**Rattus norvegicus Aox1 (Aldehyde oxidase 1)**

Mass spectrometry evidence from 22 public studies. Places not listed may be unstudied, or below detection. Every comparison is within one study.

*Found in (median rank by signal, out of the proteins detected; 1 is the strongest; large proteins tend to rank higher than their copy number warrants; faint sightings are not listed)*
• liver: #360 of 3300 (13 studies, middle half 260 to 680)
• primary hepatocytes: #880 of 2200 (1 study)
• testis: #1700 of 2900 (3 studies, 1400 to 3200)
• lung: #2800 of 7600 (2 studies, 2400 to 3200)
• brain: #1800 of 2800 (1 study)
• spleen: #1800 of 2600 (1 study)
• kidney: #2800 of 5100 (2 studies, 1600 to 4000)
• right atrium: #3000 of 5700 (1 study)
• left atrium: #3100 of 5600 (1 study)
• spinal cord: #3300 of 6200 (3 studies, 1300 to 3500)
• trigeminal ganglion: #3000 of 4800 (1 study)

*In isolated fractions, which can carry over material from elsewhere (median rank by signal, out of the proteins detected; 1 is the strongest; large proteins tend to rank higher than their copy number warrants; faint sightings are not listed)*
• liver, microsomes: #1100 of 5400 (1 study)

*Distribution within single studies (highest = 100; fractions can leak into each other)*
• left atrium 100, right atrium 85, right ventricle 32, left ventricle 18
• liver 100, heart 17, kidney 11, testis 10, down to lung 5

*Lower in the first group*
• liver of adult female Wistar rats | pregnancy (day 18 of gestation) vs non-pregnant | 1.7-fold (n=7)

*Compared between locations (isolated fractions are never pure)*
• Rattus norvegicus | brain vs liver | quantified only in liver (n=3)
• Rattus norvegicus | kidney vs liver | quantified only in liver (n=3)
• heart tissue of rats | left atrium vs left ventricle | 5.5-fold higher (n=3)
• Rattus norvegicus | liver vs brain | 9.2-fold higher (n=8, technical repeats)
• heart tissue of rats | right atrium vs right ventricle | 2.6-fold higher (n=3)
• Rattus norvegicus | testis vs liver, both fresh frozen | 7.4-fold lower (n=4)
• Rattus norvegicus | testis vs liver | 3.4-fold lower (n=3)